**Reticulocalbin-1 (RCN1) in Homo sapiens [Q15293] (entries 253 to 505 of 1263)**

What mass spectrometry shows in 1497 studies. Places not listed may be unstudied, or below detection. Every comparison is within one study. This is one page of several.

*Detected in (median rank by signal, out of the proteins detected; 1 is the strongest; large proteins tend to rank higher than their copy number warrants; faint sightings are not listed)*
AsPC-1 cells: no. 440 of 4000 (3 studies, 360 to 1100)
ReN-derived astrocytes: no. 330 of 2300 (1 study)
KMS-34 cells: no. 480 of 4700 (1 study)
teratoma: no. 410 of 3400 (1 study)
H441 cells: no. 610 of 7600 (3 studies, 580 to 760)
NIH:OVCAR-3 cells: no. 490 of 4900 (1 study)
LGG275 astrocytoma cells: no. 510 of 5300 (1 study)
embryonic stem cells: no. 590 of 7100 (6 studies, 520 to 1400)
lymph node perfusate: no. 270 of 1500 (1 study)
JSQ-3 cells: no. 400 of 3300 (1 study)
OE33 cells: no. 480 of 4600 (2 studies, 350 to 610)
tear fluid and conjunctival cells: no. 240 of 1100 (1 study)
IGROV1 cells: no. 510 of 5200 (1 study)
T2 cells: no. 490 of 4700 (1 study)
hCMEC/D3 cells: no. 530 of 5500 (2 studies, 390 to 670)
hTERT RPE-1 cells: no. 610 of 7100 (3 studies, 340 to 650)
SK-MEL-147 cells: no. 650 of 8000 (1 study)
Calu-3 cells (Homo sapiens with Severe acute respiratory syndrome coronavirus 2): no. 620 of 7400 (4 studies, 320 to 960)
EGI-1 cells: no. 550 of 5800 (1 study)
hepatocyte-like cells: no. 420 of 3300 (1 study)
luminal progenitor cells: no. 560 of 5800 (1 study)
osteosarcoma cells: no. 620 of 7100 (1 study)
kidney organoids: no. 450 of 3800 (2 studies, 340 to 570)
A431 cells: no. 580 of 6200 (4 studies, 160 to 830)
293T cells: no. 540 of 5400 (2 studies, 530 to 550)
retinal pigment epithelium: no. 620 of 7100 (1 study)
pancreatic tumor epithelium: no. 420 of 3200 (1 study)
gingival fibroblasts (Homo sapiens with Human alphaherpesvirus 1): no. 540 of 5200 (1 study)
bone marrow mesenchymal stem cells: no. 470 of 4000 (3 studies, 300 to 630)
OVSAHO cells: no. 530 of 5000 (1 study)
DKFZ-BT40 cells: no. 560 of 5600 (1 study)
NCI-H929 cells: no. 690 of 8500 (1 study)
LS1034 cells: no. 670 of 7900 (1 study)
Panc 10.05 cells: no. 560 of 5500 (1 study)
pancreatic stellate cells: no. 390 of 2600 (2 studies, 74 to 700)
Huh7 xenograft tumor (Homo sapiens with Mus musculus): no. 500 of 4400 (1 study)
CuFi-5 cells: no. 460 of 3700 (1 study)
ventricular zone: no. 390 of 2600 (1 study)
cultured breast cell line: no. 640 of 6900 (1 study)
cardiac fibroblasts: no. 440 of 3200 (2 studies, 380 to 490)
embryoid bodies: no. 660 of 7200 (1 study)
A375 cells: no. 590 of 5800 (15 studies, middle half 470 to 780)
A549 cells (Homo sapiens with Severe acute respiratory syndrome coronavirus 2): no. 490 of 4100 (4 studies, 440 to 500)
KM12C cells: no. 640 of 6800 (1 study)
KYSE-270 cells: no. 710 of 8300 (1 study)
A549 cells (Homo sapiens with Influenza A virus): no. 660 of 7100 (4 studies, 330 to 1100)
pancreatic tumor stroma: no. 340 of 1900 (1 study)
HGEK-16 gingival keratinocytes (Homo sapiens with Aggregatibacter actinomycetemcomitans): no. 450 of 3300 (1 study)
1BR3-hTERT cells: no. 670 of 7400 (1 study)
patient-derived tumoroids: no. 640 of 6600 (1 study)
hTERT-BJ-5ta fibroblasts: no. 380 of 2300 (1 study)
retina: no. 510 of 4100 (2 studies, 400 to 630)
induced neurons: no. 610 of 5900 (5 studies, 460 to 1300)
A2780 cells: no. 630 of 6100 (4 studies, 320 to 1000)
CaOV3 cells: no. 570 of 5000 (1 study)
NT2-D1 cells: no. 560 of 4800 (1 study)
PL45 cells: no. 400 of 2500 (1 study)
A549 cells (Homo sapiens with Simian adenovirus Y25 with Severe acute respiratory syndrome coronavirus 2): no. 650 of 6400 (1 study)
BLM cells: no. 720 of 7700 (1 study)
HGEK-16 gingival keratinocytes (Homo sapiens with Aggregatibacter aphrophilus): no. 470 of 3300 (1 study)
HEK293 cells: no. 600 of 5500 (52 studies, middle half 440 to 770)
LS174T cells: no. 560 of 4700 (2 studies, 470 to 660)
mitral valve: no. 450 of 3000 (1 study)
HFFF-TERT fibroblasts: no. 680 of 6900 (2 studies, 570 to 790)
proximal tubular epithelial cells: no. 650 of 6400 (1 study)
Panc-1 cells: no. 600 of 5300 (9 studies, middle half 400 to 840)
temporal artery: no. 530 of 4200 (1 study)
Ewing sarcoma cells: no. 700 of 7300 (1 study)
MDA-MB-415 cells: no. 520 of 4000 (1 study)
gingival epithelial cells: no. 280 of 1100 (1 study)
BEAS-2B cells: no. 590 of 5100 (2 studies, 400 to 780)
NCI-H838 cells: no. 460 of 3100 (1 study)
SW1463 cells: no. 770 of 8600 (1 study)
MIA PaCa-2 cells: no. 590 of 5100 (11 studies, middle half 420 to 700)
bronchial epithelial cells (Homo sapiens with Severe acute respiratory syndrome coronavirus 2): no. 610 of 5400 (1 study)
HGEK-16 gingival keratinocytes (Homo sapiens with Aggregatibacter aphrophilus with Aggregatibacter actinomycetemcomitans): no. 480 of 3300 (1 study)
induced pluripotent stem cells: no. 700 of 7000 (20 studies, middle half 570 to 920)
JHOC-5 cells: no. 690 of 6900 (2 studies, 630 to 760)
diffuse intrinsic pontine glioma cells: no. 430 of 2600 (1 study)
iPSC-derived cardiomyocytes: no. 570 of 4600 (8 studies, middle half 470 to 630)
intestinal epithelial cell monolayers: no. 620 of 5500 (1 study)
medulloblastoma tumor: no. 770 of 8300 (1 study)
ME-1 cells: no. 650 of 5800 (1 study)
nasal mucosa: no. 420 of 2400 (2 studies, 380 to 460)
urinary bladder: no. 580 of 4600 (1 study)
N/TERT keratinocytes: no. 590 of 4700 (1 study)
ABC-1 cells: no. 500 of 3300 (1 study)
SW48 cells: no. 500 of 3400 (1 study)
NT2 cells: no. 680 of 6100 (2 studies, 260 to 1100)
HFFF-TERT fibroblasts (Homo sapiens with Human betaherpesvirus 5): no. 730 of 7000 (2 studies, 640 to 820)
mesangial cells: no. 720 of 6800 (1 study)
PC-3 cells: no. 670 of 5800 (10 studies, middle half 510 to 800)
HFFF2 cells (Homo sapiens with Human betaherpesvirus 5): no. 720 of 6800 (1 study)
HGEK-16 gingival keratinocytes: no. 490 of 3100 (1 study)
OECM-1 cells: no. 720 of 6700 (1 study)
bronchial epithelial cells (Homo sapiens with Severe acute respiratory syndrome-related coronavirus): no. 650 of 5400 (1 study)
HCT116 cells: no. 630 of 5100 (34 studies, middle half 540 to 780)
microglia: no. 750 of 7200 (1 study)
intestine: no. 410 of 2200 (1 study)
H292 cells: no. 360 of 1700 (1 study)
Capan-2 cells: no. 440 of 2400 (3 studies, 260 to 530)
HT-1080 cells: no. 630 of 5000 (5 studies, 390 to 1000)
Huh7 cells (Homo sapiens with Severe acute respiratory syndrome coronavirus 2): no. 680 of 5900 (2 studies, 220 to 1100)
pancreatic islets: no. 610 of 4700 (3 studies, 180 to 1400)
brain organoids (Homo sapiens with Oropouche virus): no. 650 of 5200 (1 study)
HFFF-TERT fibroblasts (Homo sapiens with Vaccinia virus): no. 750 of 6900 (2 studies, 640 to 860)
mobilized peripheral blood CD34+ cells: no. 820 of 8300 (1 study)
Ishikawa cells: no. 660 of 5400 (2 studies, 490 to 820)
iPSC-derived neural stem cells (Homo sapiens with Zika virus): no. 350 of 1500 (1 study)
glioblastoma: no. 530 of 3400 (8 studies, middle half 460 to 640)
outer annulus fibrosus: no. 350 of 1500 (1 study)
leukemic stem/progenitor cells: no. 800 of 7800 (1 study)
Caki-2 cells: no. 420 of 2100 (2 studies, 350 to 480)
cancer cell lines: no. 760 of 6900 (2 studies, 720 to 800)
RPE1 cells: no. 560 of 3800 (4 studies, 520 to 1300)
limbal epithelial stem cells: no. 590 of 4100 (1 study)
occipital artery: no. 590 of 4200 (1 study)
skeletal muscle myotubes: no. 540 of 3400 (2 studies, 450 to 620)
HPAF-II cells: no. 480 of 2700 (3 studies, 460 to 570)
rectal cancer: no. 580 of 4000 (1 study)
placental villi (Homo sapiens with Zika virus): no. 520 of 3200 (1 study)
ovarian carcinoma: no. 620 of 4400 (1 study)
LUHMES cells: no. 640 of 4700 (2 studies, 320 to 960)
menstrual blood-derived mesenchymal stem cells: no. 340 of 1300 (1 study)
Flp-In 293 cells: no. 820 of 7700 (1 study)
HEK293T cells: no. 670 of 5100 (48 studies, middle half 460 to 960)
nucleus pulposus: no. 270 of 830 (1 study)
AGS cells: no. 690 of 5300 (3 studies, 670 to 690)
A549 cells (Homo sapiens with Human adenovirus C serotype 5): no. 710 of 5600 (1 study)
T24 cells: no. 630 of 4400 (4 studies, 410 to 970)
colorectal adenoma: no. 690 of 5200 (2 studies, 620 to 770)
visceral adipose tissue: no. 460 of 2300 (3 studies, 440 to 1100)
BT40 cells: no. 660 of 4600 (1 study)
lung tumor: no. 670 of 4700 (5 studies, 560 to 1100)
pancreatic tumor: no. 690 of 5100 (4 studies, 520 to 2300)
SW620 cells: no. 690 of 5000 (6 studies, 300 to 1000)
AC16 cells (Homo sapiens with Severe acute respiratory syndrome coronavirus 2): no. 640 of 4400 (1 study)
T47D cells: no. 640 of 4300 (8 studies, middle half 520 to 880)
H1944 cells: no. 500 of 2700 (1 study)
inner annulus fibrosus: no. 310 of 970 (1 study)
peripheral blood leukocytes: no. 630 of 4100 (1 study)
UPMD2 cells: no. 560 of 3200 (1 study)
carotid artery: no. 460 of 2200 (1 study)
infrarenal aorta: no. 480 of 2300 (1 study)
prostate: no. 500 of 2500 (4 studies, 330 to 910)
ileum: no. 600 of 3500 (1 study)
MCF10A cells: no. 680 of 4500 (10 studies, middle half 560 to 1000)
KM12SM cells: no. 820 of 6700 (1 study)
MO3.13 cells: no. 430 of 1800 (4 studies, 400 to 570)
MelJuSo cells: no. 720 of 5000 (2 studies, 590 to 850)
outer foreskin: no. 250 of 600 (1 study)
pluripotent stem cells: no. 770 of 5600 (1 study)
NP/inner annulus fibrosus: no. 320 of 990 (1 study)
A1847 cells: no. 680 of 4400 (1 study)
SW1710 cells: no. 520 of 2500 (1 study)
amniotic fluid cells: no. 430 of 1800 (3 studies, 320 to 450)
BT12 cells: no. 500 of 2400 (1 study)
low-grade serous ovarian cancer cells: no. 600 of 3400 (1 study)
Caki-1 cells: no. 490 of 2200 (3 studies, 290 to 550)
placental villi: no. 600 of 3200 (1 study)
inner foreskin: no. 250 of 580 (1 study)
bone marrow plasma cells: no. 740 of 4900 (2 studies, 320 to 1200)
iPSC-derived cardiomyocyte differentiation culture: no. 700 of 4400 (1 study)
VCaP cells: no. 840 of 6300 (2 studies, 750 to 920)
iPSC-derived dopaminergic neurons: no. 990 of 8800 (1 study)
liver metastasis: no. 890 of 7000 (1 study)
iPSC-derived endothelial cells: no. 870 of 6700 (1 study)
SK-N-SH cells: no. 610 of 3300 (1 study)
mature monocyte-derived dendritic cells (Homo sapiens with human herpesvirus 1): no. 650 of 3800 (1 study)
iPSC-derived cortical neurons: no. 780 of 5500 (2 studies, 250 to 1300)
AMO-1 cells: no. 770 of 5300 (1 study)
LPS141 cells: no. 870 of 6600 (1 study)
A549-hACE2 cells: no. 880 of 6700 (1 study)
stem cell-derived cardiomyocyte aggregates: no. 670 of 4000 (1 study)
A549-hACE2 cells (Homo sapiens with Severe acute respiratory syndrome coronavirus 2): no. 880 of 6700 (1 study)
SF188 cells: no. 560 of 2800 (1 study)
NUGC-4 cells: no. 520 of 2300 (1 study)
cultured cancer cells: no. 980 of 8300 (1 study)
NB1 cells: no. 980 of 8300 (2 studies, 810 to 1200)
colorectal tumor: no. 680 of 4000 (5 studies, 480 to 860)
IMR-32 cells: no. 610 of 3200 (1 study)
THP-1 macrophages (Homo sapiens with Vaccinia virus): no. 920 of 7200 (1 study)
OKF6/TERT1 cells: no. 700 of 4100 (1 study)
Caco-2 cells (Homo sapiens with Severe acute respiratory syndrome coronavirus 2): no. 770 of 5100 (4 studies, 480 to 1300)
Hs68 cells: no. 370 of 1200 (1 study)
IMR-90 cells: no. 950 of 7500 (1 study)
MKN45 cells: no. 550 of 2400 (1 study)
prostate cancer cells: no. 750 of 4500 (4 studies, 520 to 1200)
frontal lobe: no. 600 of 3000 (1 study)
1321N1 cells: no. 1200 of 11000 (1 study)
PNT1A cells: no. 810 of 5300 (1 study)
glioma stem cells: no. 940 of 7000 (3 studies, 210 to 1100)
primary hepatocytes: no. 780 of 4900 (3 studies, 680 to 1700)
HBEC3-KT cells: no. 760 of 4600 (1 study)
liver spheroids: no. 680 of 3600 (2 studies, 660 to 690)
iPS cells: no. 650 of 3400 (5 studies, 600 to 770)
perirhinal cortex: no. 780 of 4900 (1 study)
DAOY cells: no. 870 of 5900 (2 studies, 660 to 1100)
urothelial tumoroids: no. 700 of 3800 (1 study)
LN-229 cells: no. 500 of 2000 (2 studies, 250 to 760)
hepatic progenitor cells: no. 660 of 3400 (1 study)
H1792 cells: no. 610 of 2900 (1 study)
22Rv1 cells: no. 810 of 5100 (8 studies, middle half 670 to 1000)
Patu-T cells: no. 600 of 2800 (1 study)
Expi293F cells: no. 660 of 3400 (1 study)
cardiac microtissue: no. 660 of 3300 (1 study)
keratinocytes: no. 730 of 4100 (6 studies, 440 to 1200)
HPAC cells: no. 560 of 2400 (3 studies, 480 to 620)
UPMM2 cells: no. 630 of 3000 (1 study)
myospheres: no. 570 of 2500 (1 study)
pancreatic duct-like organoids: no. 830 of 5200 (2 studies, 370 to 1300)
neuroepithelial stem cells: no. 660 of 3200 (1 study)
WM989-A6-G3 cells: no. 200 of 280 (1 study)
UPMM3 cells: no. 660 of 3200 (1 study)
alveolar type 2 epithelial cells: no. 590 of 2600 (1 study)
fibroblasts (Homo sapiens with Murine respirovirus): no. 1000 of 7300 (1 study)
cerebrospinal fluid: no. 460 of 1600 (3 studies, 430 to 1100)
RS4;11 cells: no. 900 of 5800 (1 study)
iPSC-derived neurons: no. 960 of 6800 (6 studies, 370 to 2800)
A375R cells: no. 880 of 5600 (1 study)
SK-N-SH cells (Homo sapiens with West Nile virus): no. 670 of 3200 (1 study)
SK-N-SH cells (Homo sapiens with Japanese encephalitis virus): no. 670 of 3200 (1 study)
hepatocyte spheroids: no. 670 of 3200 (3 studies, 650 to 1200)
SUIT-2 cells: no. 560 of 2300 (2 studies, 500 to 620)
DU145 cells: no. 930 of 6200 (2 studies, 740 to 1100)
iPSC-derived neural stem cells (Homo sapiens with Dengue virus): no. 460 of 1500 (1 study)
epithelial cells: no. 640 of 2900 (1 study)
breast tumor: no. 680 of 3200 (9 studies, middle half 620 to 830)
HAP1 cells: no. 1000 of 7100 (11 studies, middle half 780 to 1400)
aortic valve: no. 740 of 3800 (1 study)
D283 Med cells: no. 1200 of 9600 (1 study)
iPSC-derived neural stem cells: no. 460 of 1500 (1 study)
UMRC-2 cells: no. 590 of 2400 (1 study)
cortical neurons: no. 560 of 2200 (1 study)
MM.1S cells: no. 910 of 5600 (8 studies, middle half 550 to 1500)
liver: no. 830 of 4700 (20 studies, middle half 630 to 1000)
AML blasts: no. 920 of 5800 (2 studies, 460 to 1400)
SK-N-BE(2) cells: no. 990 of 6600 (2 studies, 600 to 1400)
SKOV3-IP1 cells: no. 970 of 6300 (1 study)
high-grade glioma: no. 720 of 3500 (2 studies, 680 to 760)
head and neck squamous cell carcinoma tumor: no. 1200 of 9200 (1 study)
NCI-H23 cells: no. 900 of 5400 (2 studies, 560 to 1300)
cardiac organoids: no. 890 of 5200 (2 studies, 580 to 1200)
RT-112 cells: no. 620 of 2600 (2 studies, 280 to 970)
MD55A3 cells: no. 1100 of 7700 (1 study)
ovarian clear cell carcinoma cells: no. 970 of 6100 (1 study)
testis: no. 940 of 5700 (1 study)
hESC-derived organoids: no. 1100 of 7200 (1 study)
femoral artery: no. 750 of 3600 (1 study)
3D bone model: no. 720 of 3300 (1 study)
bronchial epithelial cells: no. 850 of 4600 (2 studies, 580 to 1100)
thoracic aorta: no. 1000 of 6800 (1 study)
GSC456 glioblastoma stem cells: no. 1100 of 7000 (1 study)